Title: Zymomonas mobilis Short-chain dehydrogenase/reductase SDR (ZMO1561)

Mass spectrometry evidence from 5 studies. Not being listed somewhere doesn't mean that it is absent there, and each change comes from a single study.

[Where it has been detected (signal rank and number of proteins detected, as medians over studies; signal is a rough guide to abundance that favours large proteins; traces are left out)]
* cultured cells	#890 of 1600 (4 studies, 830 to 930)

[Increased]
* oxygen exposure for 30 min vs anaerobic time zero — Zymomonas mobilis ZM4 cultures in minimal glucose medium — 1.5× (n=3)
* oxygen exposure for 60 min vs anaerobic time zero — Zymomonas mobilis ZM4 cultures in minimal glucose medium — 1.8× (n=3)
* oxygen exposure for 120 min vs anaerobic time zero — Zymomonas mobilis ZM4 cultures in minimal glucose medium — 2.1× (n=3)
* cellobiose-adapted growth vs glucose growth — extracellular fraction (culture supernatant) of Zymomonas mobilis ZM4 expressing Caulobacter crescentus glycosyl hydrolase GH3 — 2.4× (n=3)
* sucrose-adapted growth vs glucose growth — extracellular fraction (culture supernatant) of Zymomonas mobilis ZM4 expressing Caulobacter crescentus glycosyl hydrolase GH3 — 1.8× (n=3)
* aerobic vs anaerobic growth, rich medium, growth phase — Zymomonas mobilis ZM4 cells grown in rich medium with glucose — 2.5× (n=3)
* aerobic vs anaerobic growth, rich medium, stationary phase — Zymomonas mobilis ZM4 cells grown in rich medium with glucose — 2.9× (n=3)

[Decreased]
* 50% hydrolysate vs minimal medium — Zymomonas mobilis ZM4 cultures grown anaerobically — 1.9× (n=3)
* 100% hydrolysate vs minimal medium — Zymomonas mobilis ZM4 cultures grown anaerobically — 2.2× (n=3)